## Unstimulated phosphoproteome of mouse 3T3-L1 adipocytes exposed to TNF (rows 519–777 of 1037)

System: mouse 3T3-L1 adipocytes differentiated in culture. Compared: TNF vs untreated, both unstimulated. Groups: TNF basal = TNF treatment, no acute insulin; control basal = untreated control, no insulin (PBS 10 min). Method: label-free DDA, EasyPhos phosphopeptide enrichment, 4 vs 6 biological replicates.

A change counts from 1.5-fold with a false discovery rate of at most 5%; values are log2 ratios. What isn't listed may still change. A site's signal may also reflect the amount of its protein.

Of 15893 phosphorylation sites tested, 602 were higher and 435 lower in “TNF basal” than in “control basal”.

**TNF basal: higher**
Mcm2 T25 (DNA replication licensing factor MCM2) [P97310]: +1.4, 4/4 agree; Peak1 S584 (Inactive tyrosine-protein kinase PEAK1) [Q69Z38]: +1.4, 4/4 agree; Matr3 S9 (Matrin-3) [Q8K310]: +1.4, 4/4 agree; Cdv3 S51 (Protein CDV3) [Q4VAA2]: +1.4, 4/4 agree; Map4 S1124 (Microtubule-associated protein 4) [P27546]: +1.4, 4/4 agree; Mcm2 S139 (DNA replication licensing factor MCM2) [P97310]: +1.4, 4/4 agree; Tgif1 S157 and/or S162 (Homeobox protein TGIF1) [P70284]: +1.4, 4/4 agree; Zyx S272 (Zyxin) [Q62523]: +1.4, 4/4 agree; Syncrip S249 (Heterogeneous nuclear ribonucleoprotein Q) [Q7TMK9]: +1.4, 4/4 agree; H2-K1 S351 (H-2 class I histocompatibility antigen, K-B alpha chain) [P01901]: +1.4, 4/4 agree; Synpo S202 (Synaptopodin) [Q8CC35]: +1.4, 4/4 agree; Tra2b S73 and/or S75 and/or S77 (Transformer-2 protein homolog beta) [P62996]: +1.4, 2/2 agree; Tfdp1 S23 (Transcription factor Dp-1) [Q08639]: +1.4, 4/4 agree; H2-K1 S354 (H-2 class I histocompatibility antigen, K-B alpha chain) [P01901]: +1.4, 4/4 agree; Hmga2 S44 (High mobility group protein HMGI-C) [P52927]: +1.4, 4/4 agree; Csf1 S531 (Macrophage colony-stimulating factor 1) [P07141]: +1.4, 4/4 agree; Marcksl1 T85 (MARCKS-related protein) [P28667]: +1.4, 4/4 agree.
Zc3h11a S677 (Zinc finger CCCH domain-containing protein 11A) [Q6NZF1]: +1.4, 4/4 agree; Rab11fip5 S530 (Rab11 family-interacting protein 5) [Q8R361]: +1.4, 4/4 agree; Rad18 S485 (E3 ubiquitin-protein ligase RAD18) [Q9QXK2]: +1.4, 4/4 agree; Ppp1r18 S212 (Phostensin) [Q8BQ30]: +1.3, 4/4 agree; Hivep1 S1721 (Zinc finger protein 40) [Q03172]: +1.3, 4/4 agree; Afap1l2 S645 (Actin filament-associated protein 1-like 2) [Q5DTU0]: +1.3, 4/4 agree; Zc3h13 S317 (Zinc finger CCCH domain-containing protein 13) [E9Q784]: +1.3, 4/4 agree; Filip1l S1047 (Filamin A-interacting protein 1-like) [Q6P6L0]: +1.3, 4/4 agree; Lrrfip1 S302 (Leucine-rich repeat flightless-interacting protein 1) [Q3UZ39]: +1.3, 4/4 agree; Ubap2l S436 (Ubiquitin-associated protein 2-like) [Q80X50]: +1.3, 4/4 agree; Erbin S1171 (Erbin) [Q80TH2]: +1.3, 4/4 agree; Zyx S336 (Zyxin) [Q62523]: +1.3, 4/4 agree; Nucks1 S181 (Nuclear ubiquitous casein and cyclin-dependent kinase substrate 1) [Q80XU3]: +1.3, 4/4 agree; Dab2 S401 (Disabled homolog 2) [P98078]: +1.3, 4/4 agree; Hnrnpa1 S95 (Heterogeneous nuclear ribonucleoprotein A1) [P49312]: +1.3, 4/4 agree; Tnks1bp1 S1241 (182 kDa tankyrase-1-binding protein) [P58871]: +1.3, 4/4 agree; Rai14 S914 (Ankycorbin) [Q9EP71]: +1.3, 4/4 agree.
Rtp4 S179 and/or S181 (Receptor-transporting protein 4) [Q9ER80]: +1.3, 4/4 agree; Ncapd2 T1319 (Condensin complex subunit 1) [Q8K2Z4]: +1.3, 4/4 agree; Mcm3 S672 (DNA replication licensing factor MCM3) [P25206]: +1.3, 4/4 agree; Fnbp1l S295 (Formin-binding protein 1-like) [Q8K012]: +1.3, 4/4 agree; Ntpcr S176 (Cancer-related nucleoside-triphosphatase homolog) [Q9CQA9]: +1.3, 4/4 agree; Synpo S838 (Synaptopodin) [Q8CC35]: +1.3, 4/4 agree; Frmd4a S679 (FERM domain-containing protein 4A) [Q8BIE6]: +1.3, 4/4 agree; Sash1 S831 (SAM and SH3 domain-containing protein 1) [P59808]: +1.3, 4/4 agree; Bcl10 S138 (B-cell lymphoma/leukemia 10) [Q9Z0H7]: +1.3, 4/4 agree; Enah S354 (Protein enabled homolog) [Q03173]: +1.3, 4/4 agree; Plin3 S245 (Perilipin-3) [Q9DBG5]: +1.3, 4/4 agree; Pdxdc1 S748 (Pyridoxal-dependent decarboxylase domain-containing protein 1) [Q99K01]: +1.3, 4/4 agree; Mcm2 S140 (DNA replication licensing factor MCM2) [P97310]: +1.3, 4/4 agree; Jpt1 S87 (Jupiter microtubule associated homolog 1) [P97825]: +1.3, 4/4 agree; Tnks1bp1 S178 (182 kDa tankyrase-1-binding protein) [P58871]: +1.3, 4/4 agree; Lemd2 S5 (LEM domain-containing protein 2) [Q6DVA0]: +1.3, 4/4 agree; Map6 S632 (Microtubule-associated protein 6) [Q7TSJ2]: +1.3, 4/4 agree.
Hivep3 S2324 (Transcription factor HIVEP3) [A2A884]: +1.3, 4/4 agree; Prrx1 S21 (Paired mesoderm homeobox protein 1) [P63013]: +1.3, 4/4 agree; Clip2 S295 (CAP-Gly domain-containing linker protein 2) [Q9Z0H8]: +1.3, 4/4 agree; Gsn T740 (Gelsolin) [P13020]: +1.3, 4/4 agree; Peak1 T507 (Inactive tyrosine-protein kinase PEAK1) [Q69Z38]: +1.3, 4/4 agree; Peak1 S508 (Inactive tyrosine-protein kinase PEAK1) [Q69Z38]: +1.3, 4/4 agree; Trafd1 S278 (TRAF-type zinc finger domain-containing protein 1) [Q3UDK1]: +1.3, 4/4 agree; Thrap3 S55 (Thyroid hormone receptor-associated protein 3) [Q569Z6]: +1.3, 4/4 agree; Wdr55 S380 (WD repeat-containing protein 55) [Q9CX97]: +1.3, 4/4 agree; Eps15 S798 (Epidermal growth factor receptor substrate 15) [P42567]: +1.3, 4/4 agree; Bltp3b T781 (Bridge-like lipid transfer protein family member 3B) [A2RSJ4]: +1.3, 2/2 agree; Matr3 S533 (Matrin-3) [Q8K310]: +1.3, 4/4 agree; Trim47 S591 (E3 ubiquitin-protein ligase TRIM47) [Q8C0E3]: +1.3, 4/4 agree; Yap1 S274 (Transcriptional coactivator YAP1) [P46938]: +1.3, 4/4 agree; Zfp36l1 S54 (mRNA decay activator protein ZFP36L1) [P23950]: +1.2, 4/4 agree; Hirip3 S575 (HIRA-interacting protein 3) [Q8BLH7]: +1.2, 4/4 agree; Vim S430 (Vimentin) [P20152]: +1.2, 4/4 agree.
Nopchap1 S177 (NOP protein chaperone 1) [Q9CX66]: +1.2, 4/4 agree; Arhgef17 T170 (Rho guanine nucleotide exchange factor 17) [Q80U35]: +1.2, 4/4 agree; Tgfb1i1 S186 (Transforming growth factor beta-1-induced transcript 1 protein) [Q62219]: +1.2, 4/4 agree; Junb S23 (Transcription factor JunB) [P09450]: +1.2, 4/4 agree; Etv6 T18 (Transcription factor ETV6) [P97360]: +1.2, 4/4 agree; Enah S355 (Protein enabled homolog) [Q03173]: +1.2, 4/4 agree; Tgfb1i1 S194 (Transforming growth factor beta-1-induced transcript 1 protein) [Q62219]: +1.2, 4/4 agree; Mybbp1a S1164 (Myb-binding protein 1A) [Q7TPV4]: +1.2, 4/4 agree; Tmem119 S180 (Transmembrane protein 119) [Q8R138]: +1.2, 4/4 agree; Sh3kbp1 S553 (SH3 domain-containing kinase-binding protein 1) [Q8R550]: +1.2, 4/4 agree; Efhd2 S76 (EF-hand domain-containing protein D2) [Q9D8Y0]: +1.2, 4/4 agree; Tfpt S255 (TCF3 fusion partner homolog) [Q3U1J1]: +1.2, 4/4 agree; Adam17 T771 (Disintegrin and metalloproteinase domain-containing protein 17) [Q9Z0F8]: +1.2, 4/4 agree; Enah T721 (Protein enabled homolog) [Q03173]: +1.2, 4/4 agree; Chchd3 S113 (MICOS complex subunit Mic19) [Q9CRB9]: +1.2, 4/4 agree; Brms1l S197 (Breast cancer metastasis-suppressor 1-like protein) [Q3U1T3]: +1.2, 4/4 agree; Mdc1 T444 (Mediator of DNA damage checkpoint protein 1) [Q5PSV9]: +1.2, 4/4 agree.
Ptpn12 S670 (Tyrosine-protein phosphatase non-receptor type 12) [P35831]: +1.2, 4/4 agree; Synpo S216 (Synaptopodin) [Q8CC35]: +1.2, 4/4 agree; Hivep1 S861 (Zinc finger protein 40) [Q03172]: +1.2, 4/4 agree; Casp7 S18 (Caspase-7) [P97864]: +1.2, 4/4 agree; Rybp S227 (RING1 and YY1-binding protein) [Q8CCI5]: +1.2, 4/4 agree; Tjap1 S330 (Tight junction-associated protein 1) [Q9DCD5]: +1.2, 4/4 agree; Dbn1 S142 (Drebrin) [Q9QXS6]: +1.2, 4/4 agree; Cgnl1 S262 (Cingulin-like protein 1) [Q6AW69]: +1.2, 4/4 agree; Ktn1 T71 (Kinectin) [Q61595]: +1.2, 4/4 agree; Eif2ak2 S32 (Interferon-induced, double-stranded RNA-activated protein kinase) [Q03963]: +1.2, 4/4 agree; Resf1 S910 (Retroelement silencing factor 1) [Q5DTW7]: +1.2, 4/4 agree; Ahnak S3744 (AHNAK nucleoprotein) [E9Q616]: +1.2, 4/4 agree; Mcm3 S668 (DNA replication licensing factor MCM3) [P25206]: +1.1, 4/4 agree; Fbln2 S574 (Fibulin-2) [P37889]: +1.1, 4/4 agree; Sash1 S435 (SAM and SH3 domain-containing protein 1) [P59808]: +1.1, 4/4 agree; Sh3gl1 S288 (Endophilin-A2) [Q62419]: +1.1, 4/4 agree; Vim S420 (Vimentin) [P20152]: +1.1, 4/4 agree.
Fnbp1l S501 (Formin-binding protein 1-like) [Q8K012]: +1.1, 4/4 agree; Wdr55 S13 (WD repeat-containing protein 55) [Q9CX97]: +1.1, 4/4 agree; Plekhg3 S1129 (Pleckstrin homology domain-containing family G member 3) [Q4VAC9]: +1.1, 4/4 agree; Trim47 S393 (E3 ubiquitin-protein ligase TRIM47) [Q8C0E3]: +1.1, 4/4 agree; Etv6 S205 (Transcription factor ETV6) [P97360]: +1.1, 4/4 agree; Synpo S227 and/or S230 (Synaptopodin) [Q8CC35]: +1.1, 4/4 agree; Fam162a S132 (Protein FAM162A) [Q9D6U8]: +1.1, 4/4 agree; Ahnak S576 (AHNAK nucleoprotein) [E9Q616]: +1.1, 4/4 agree; Synpo S134 (Synaptopodin) [Q8CC35]: +1.1, 4/4 agree; Ppp4r2 S226 (Serine/threonine-protein phosphatase 4 regulatory subunit 2) [Q0VGB7]: +1.1, 4/4 agree; Afap1l2 S213 (Actin filament-associated protein 1-like 2) [Q5DTU0]: +1.1, 4/4 agree; Tbx3 S369 and/or S373 (T-box transcription factor TBX3) [P70324]: +1.1, 4/4 agree; Ahnak2 S346 (AHNAK nucleoprotein 2) [Q3URZ6]: +1.1, 4/4 agree; Sorbs1 T51 (Sorbin and SH3 domain-containing protein 1) [Q62417]: +1.1, 4/4 agree; Spen S2134 (Msx2-interacting protein) [Q62504]: +1.1, 4/4 agree; Dnaja2 S394 (DnaJ homolog subfamily A member 2) [Q9QYJ0]: +1.1, 4/4 agree; Fam131b S117 (Protein FAM131B) [Q3TY60]: +1.1, 4/4 agree.
Etv6 S215 (Transcription factor ETV6) [P97360]: +1.1, 4/4 agree; Lrrfip1 S547 (Leucine-rich repeat flightless-interacting protein 1) [Q3UZ39]: +1.1, 4/4 agree; Flna S1084 (Filamin-A) [Q8BTM8]: +1.1, 4/4 agree; Mcm3 T719 (DNA replication licensing factor MCM3) [P25206]: +1.1, 4/4 agree; Enah S740 (Protein enabled homolog) [Q03173]: +1.1, 4/4 agree; Erbin S854 (Erbin) [Q80TH2]: +1.1, 4/4 agree; Irf9 S139 (Interferon regulatory factor 9) [Q61179]: +1.1, 4/4 agree; Ahnak S42 (AHNAK nucleoprotein) [E9Q616]: +1.1, 4/4 agree; Gng12 S7 (Guanine nucleotide-binding protein G(I)/G(S)/G(O) subunit gamma-12) [Q9DAS9]: +1.1, 3/3 agree; Gng12 S26 (Guanine nucleotide-binding protein G(I)/G(S)/G(O) subunit gamma-12) [Q9DAS9]: +1.1, 4/4 agree; Trappc6a S33 (Trafficking protein particle complex subunit 6A) [Q78XR0]: +1.1, 4/4 agree.

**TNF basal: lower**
Herc1 T1429 (HECT-type E3 ubiquitin transferase) [E9PZP8]: -1.1, 4/4 agree; Mast3 S1289 (Microtubule-associated serine/threonine-protein kinase 3) [Q3U214]: -1.1, 4/4 agree; Psd S720 (PH and SEC7 domain-containing protein 1) [Q5DTT2]: -1.1, 3/3 agree; Myh10 S1956 (Myosin-10) [Q61879]: -1.1, 4/4 agree; Slc16a1 S482 (Monocarboxylate transporter 1) [P53986]: -1.1, 4/4 agree; Ptdss1 S442 (Phosphatidylserine synthase 1) [Q99LH2]: -1.1, 4/4 agree; Pc S386 (Pyruvate carboxylase, mitochondrial) [Q05920]: -1.1, 3/3 agree; Fbh1 S172 (F-box DNA helicase 1) [Q8K2I9]: -1.1, 4/4 agree; Znf592 S1198 (Zinc finger protein 592) [Q8BHZ4]: -1.0, 3/3 agree; Lyst S1503 and/or S1504 (Lysosomal-trafficking regulator) [P97412]: -1.0, 4/4 agree; Irs1 T448 (Insulin receptor substrate 1) [P35569]: -1.0, 4/4 agree; Ptpn14 S811 (Tyrosine-protein phosphatase non-receptor type 14) [Q62130]: -1.0, 4/4 agree; Phka2 S979 (Phosphorylase b kinase regulatory subunit alpha, liver isoform) [Q8BWJ3]: -1.0, 4/4 agree; Nfrkb S228 (Nuclear factor related to kappa-B-binding protein) [Q6PIJ4]: -1.0, 4/4 agree; Phf2 S474 (Lysine-specific demethylase PHF2) [Q9WTU0]: -1.0, 4/4 agree; Trak1 S716 (Trafficking kinesin-binding protein 1) [Q6PD31]: -1.0, 4/4 agree.
Dennd4a S1100 (DENN domain containing 4A) [E9Q8V6]: -1.0, 4/4 agree; Ppp1r3d S58 (Protein phosphatase 1 regulatory subunit) [A2AJW4]: -1.0, 4/4 agree; Ppp1r3d S54 (Protein phosphatase 1 regulatory subunit) [A2AJW4]: -1.0, 4/4 agree; Akt1 S124 (RAC-alpha serine/threonine-protein kinase) [P31750]: -1.0, 4/4 agree; Arid1b S1567 (AT-rich interactive domain-containing protein 1B) [E9Q4N7]: -1.0, 4/4 agree; Fam117a S318 (Protein FAM117A) [Q7TNF9]: -1.0, 4/4 agree; Wdr24 S594 and/or S598 (GATOR2 complex protein WDR24) [Q8CFJ9]: -1.0, 4/4 agree; Ehbp1l1 S191 (EH domain-binding protein 1-like protein 1) [Q99MS7]: -1.0, 4/4 agree; Arfgef1 S1566 (Brefeldin A-inhibited guanine nucleotide-exchange protein 1) [G3X9K3]: -1.0, 4/4 agree; Ldhb S11 (L-lactate dehydrogenase B chain) [P16125]: -1.0, 4/4 agree; Ttc7b S160 (Tetratricopeptide repeat protein 7B) [E9Q6P5]: -1.0, 4/4 agree; Kdm7a S604 (Lysine-specific demethylase 7A) [Q3UWM4]: -1.0, 3/3 agree; Rrn3 S168 and/or S170 (RNA polymerase I-specific transcription initiation factor RRN3) [B2RS91]: -1.0, 4/4 agree; Plin1 S460 (Perilipin-1) [Q8CGN5]: -1.0, 4/4 agree; Acsl1 S621 (Long-chain-fatty-acid--CoA ligase 1) [P41216]: -1.0, 4/4 agree; Ehbp1 T437 (EH domain-binding protein 1) [Q69ZW3]: -1.0, 3/3 agree.
Tcp1 S544 (T-complex protein 1 subunit alpha) [P11983]: -1.0, 4/4 agree; Gsk3a S21 (Glycogen synthase kinase-3 alpha) [Q2NL51]: -1.0, 4/4 agree; Eppk1 S2606 (Epiplakin) [Q8R0W0]: -1.0, 4/4 agree; Prpsap1 S215 (Phosphoribosyl pyrophosphate synthase-associated protein 1) [Q9D0M1]: -1.0, 4/4 agree; Agfg1 Y327 (Arf-GAP domain and FG repeat-containing protein 1) [Q8K2K6]: -1.0, 4/4 agree; Gstz1 S181 (Maleylacetoacetate isomerase) [Q9WVL0]: -1.0, 4/4 agree; Pgm1 T115 (Phosphoglucomutase-1) [Q9D0F9]: -1.0, 4/4 agree; Prp4k S143 (Serine/threonine-protein kinase PRP4 homolog) [Q61136]: -1.0, 4/4 agree; Scfd1 S300 (Sec1 family domain-containing protein 1) [Q8BRF7]: -1.0, 4/4 agree; Huwe1 S1395 (E3 ubiquitin-protein ligase HUWE1) [Q7TMY8]: -1.0, 4/4 agree; Slc9a1 S603 (Sodium/hydrogen exchanger 1) [Q61165]: -1.0, 4/4 agree; Cpsf7 S205 (Cleavage and polyadenylation specificity factor subunit 7) [Q8BTV2]: -1.0, 4/4 agree; Pparg S112 (Peroxisome proliferator-activated receptor gamma) [P37238]: -1.0, 4/4 agree; Hnrnpul2 S186 (Heterogeneous nuclear ribonucleoprotein U-like protein 2) [Q00PI9]: -1.0, 4/4 agree; Gpi S237 (Glucose-6-phosphate isomerase) [P06745]: -1.0, 4/4 agree; Gramd2b S85 (GRAM domain-containing protein 2B) [Q6PEM6]: -1.0, 3/3 agree.
Pfkfb3 S490 (6-phosphofructo-2-kinase/fructose-2, 6-biphosphatase 3 splice variant 2) [A7UAK5]: -1.0, 4/4 agree; Kif13b S1380 (Kinesin family member 13B) [A0A286YCV9]: -1.0, 4/4 agree; Reep3 T200 (Receptor expression-enhancing protein 3) [Q99KK1]: -1.0, 4/4 agree; Slc26a6 S751 (Solute carrier family 26 member 6) [Q8CIW6]: -1.0, 4/4 agree; Epb41l1 S430 (Band 4.1-like protein 1) [Q9Z2H5]: -1.0, 4/4 agree; Sipa1l2 S384 (Signal-induced proliferation-associated 1-like protein 2) [Q80TE4]: -0.9, 3/3 agree; Deptor S235 (DEP domain-containing mTOR-interacting protein) [Q570Y9]: -0.9, 4/4 agree; Sltm S201 (SAFB-like transcription modulator) [Q8CH25]: -0.9, 3/3 agree; Prkce S368 (Protein kinase C epsilon type) [P16054]: -0.9, 4/4 agree; Cpsf7 S212 (Cleavage and polyadenylation specificity factor subunit 7) [Q8BTV2]: -0.9, 3/3 agree; Cpsf7 S211 (Cleavage and polyadenylation specificity factor subunit 7) [Q8BTV2]: -0.9, 3/3 agree; Pbrm1 S10 (Protein polybromo-1) [Q8BSQ9]: -0.9, 4/4 agree; Syvn1 S608 (E3 ubiquitin-protein ligase synoviolin) [Q9DBY1]: -0.9, 4/4 agree; Irs2 S388 (Insulin receptor substrate 2) [P81122]: -0.9, 4/4 agree; Ppp2r5a S42 (Serine/threonine-protein phosphatase 2A 56 kDa regulatory subunit alpha isoform) [Q6PD03]: -0.9, 4/4 agree; Mapk14 Y182 (Mitogen-activated protein kinase 14) [P47811]: -0.9, 4/4 agree.
Depdc5 S579 (GATOR1 complex protein DEPDC5) [P61460]: -0.9, 4/4 agree; Wnk4 S783 (Serine/threonine-protein kinase WNK4) [Q80UE6]: -0.9, 4/4 agree; Tmem160 S48 (Transmembrane protein 160) [Q9D938]: -0.9, 3/3 agree; Plin1 S439 (Perilipin-1) [Q8CGN5]: -0.9, 4/4 agree; Nrip1 S804 (Nuclear receptor-interacting protein 1) [Q8CBD1]: -0.9, 4/4 agree; Ppip5k2 S44 (Inositol hexakisphosphate and diphosphoinositol-pentakisphosphate kinase 2) [Q6ZQB6]: -0.9, 4/4 agree; Sik2 S587 (Serine/threonine-protein kinase SIK2) [Q8CFH6]: -0.9, 4/4 agree; Plcg1 S1248 (1-phosphatidylinositol 4,5-bisphosphate phosphodiesterase gamma-1) [Q62077]: -0.9, 4/4 agree; Nrip1 S531 (Nuclear receptor-interacting protein 1) [Q8CBD1]: -0.9, 4/4 agree; Vcl S579 (Vinculin) [Q64727]: -0.9, 3/3 agree; Kif13b S1409 (Kinesin family member 13B) [A0A286YCV9]: -0.9, 3/3 agree; Ralgapa2 S765 (Ral GTPase-activating protein subunit alpha-2) [A3KGS3]: -0.9, 4/4 agree; Pkn1 S377 (Serine/threonine-protein kinase N1) [P70268]: -0.9, 4/4 agree; Irs2 S362 (Insulin receptor substrate 2) [P81122]: -0.9, 4/4 agree; Myh10 S1939 (Myosin-10) [Q61879]: -0.9, 4/4 agree; Plekhm1 S491 (Pleckstrin homology domain-containing family M member 1) [Q7TSI1]: -0.9, 4/4 agree.
Tnk2 S772 and/or S776 (Activated CDC42 kinase 1) [O54967]: -0.9, 4/4 agree; Tln1 S2040 (Talin-1) [P26039]: -0.9, 4/4 agree; Dock11 S1240 (Dedicator of cytokinesis protein 11) [A2AF47]: -0.9, 4/4 agree; Iqsec1 S923 (IQ motif and SEC7 domain-containing protein 1) [Q8R0S2]: -0.9, 4/4 agree; Stk39 S382 (STE20/SPS1-related proline-alanine-rich protein kinase) [Q9Z1W9]: -0.9, 3/3 agree; Irs1 T441 (Insulin receptor substrate 1) [P35569]: -0.9, 4/4 agree; Cblb S521 (E3 ubiquitin-protein ligase CBL-B) [Q3TTA7]: -0.9, 4/4 agree; Sipa1l2 S163 (Signal-induced proliferation-associated 1-like protein 2) [Q80TE4]: -0.9, 4/4 agree; Smarcc2 S306 (SWI/SNF complex subunit SMARCC2) [Q6PDG5]: -0.9, 4/4 agree; Eif4ebp1 S64 (Eukaryotic translation initiation factor 4E-binding protein 1) [Q60876]: -0.9, 4/4 agree; Anapc4 T781 (Anaphase-promoting complex subunit 4) [Q91W96]: -0.9, 4/4 agree; Elac2 S195 and/or S200 (Zinc phosphodiesterase ELAC protein 2) [Q80Y81]: -0.9, 4/4 agree; Hycc1 S453 (Hyccin) [Q6P9N1]: -0.9, 4/4 agree; Epb41l1 T685 (Band 4.1-like protein 1) [Q9Z2H5]: -0.9, 4/4 agree; Tecr S58 (Very-long-chain enoyl-CoA reductase) [Q9CY27]: -0.8, 3/3 agree; Cdc42bpa S1697 (Serine/threonine-protein kinase MRCK alpha) [Q3UU96]: -0.8, 4/4 agree.
Ehbp1l1 S284 (EH domain-binding protein 1-like protein 1) [Q99MS7]: -0.8, 4/4 agree; Eepd1 S173 (Endonuclease/exonuclease/phosphatase family domain-containing protein 1) [Q3TGW2]: -0.8, 4/4 agree; Serinc1 S364 (Serine incorporator 1) [Q9QZI8]: -0.8, 4/4 agree; Cblb S525 (E3 ubiquitin-protein ligase CBL-B) [Q3TTA7]: -0.8, 4/4 agree; Mast3 S1215 (Microtubule-associated serine/threonine-protein kinase 3) [Q3U214]: -0.8, 4/4 agree; Plin1 S81 (Perilipin-1) [Q8CGN5]: -0.8, 4/4 agree; Znf423 T1155 (Zinc finger protein 423) [Q80TS5]: -0.8, 4/4 agree; Tns1 S971 (Tensin-1) [E9Q0S6]: -0.8, 4/4 agree; Sec16a S2058 (Protein transport protein Sec16A) [E9QAT4]: -0.8, 4/4 agree; Trak1 S184 (Trafficking kinesin-binding protein 1) [Q6PD31]: -0.8, 4/4 agree; Wnk4 S1014 (Serine/threonine-protein kinase WNK4) [Q80UE6]: -0.8, 4/4 agree; Akap1 S428 (A-kinase anchor protein 1, mitochondrial) [O08715]: -0.8, 4/4 agree; Napepld S27 (N-acyl-phosphatidylethanolamine-hydrolyzing phospholipase D) [Q8BH82]: -0.8, 4/4 agree; Fam241a S14 (Uncharacterized protein FAM241A) [Q9CZL2]: -0.8, 4/4 agree; Kif13b S1390 (Kinesin family member 13B) [A0A286YCV9]: -0.8, 4/4 agree; Lrrk2 S910 (Leucine-rich repeat serine/threonine-protein kinase 2) [Q5S006]: -0.8, 3/3 agree.
Tmem184b S384 (Transmembrane protein 184B) [Q8BG09]: -0.8, 4/4 agree; Epb41l1 S684 (Band 4.1-like protein 1) [Q9Z2H5]: -0.8, 4/4 agree; Eepd1 S25 (Endonuclease/exonuclease/phosphatase family domain-containing protein 1) [Q3TGW2]: -0.8, 4/4 agree; Slc4a4 S65 (Electrogenic sodium bicarbonate cotransporter 1) [O88343]: -0.8, 4/4 agree; Ptpn14 S620 (Tyrosine-protein phosphatase non-receptor type 14) [Q62130]: -0.8, 3/3 agree; Snrk S351 (SNF-related serine/threonine-protein kinase) [Q8VDU5]: -0.8, 4/4 agree; Hnrnpm S617 (Heterogeneous nuclear ribonucleoprotein M) [Q9D0E1]: -0.8, 4/4 agree; Mkrn2 S139 (E3 ubiquitin-protein ligase makorin-2) [Q9ERV1]: -0.8, 4/4 agree; Sec16a S2053 (Protein transport protein Sec16A) [E9QAT4]: -0.8, 4/4 agree; Cdk13 T871 (Cyclin-dependent kinase 13) [Q69ZA1]: -0.8, 4/4 agree; Plin1 S433 (Perilipin-1) [Q8CGN5]: -0.8, 4/4 agree; Atg2b S496 (Autophagy-related protein 2 homolog B) [Q80XK6]: -0.8, 4/4 agree; Pgam1 Y92 (Phosphoglycerate mutase 1) [Q9DBJ1]: -0.8, 4/4 agree; Clk4 S138 (Dual specificity protein kinase CLK4) [O35493]: -0.8, 4/4 agree; Nrip1 S808 (Nuclear receptor-interacting protein 1) [Q8CBD1]: -0.8, 4/4 agree; Macf1 S57 (Microtubule-actin cross-linking factor 1, isoforms 1/2/3/4) [Q9QXZ0]: -0.8, 4/4 agree.
Kdm2a S28 (Lysine-specific demethylase 2A) [P59997]: -0.8, 4/4 agree.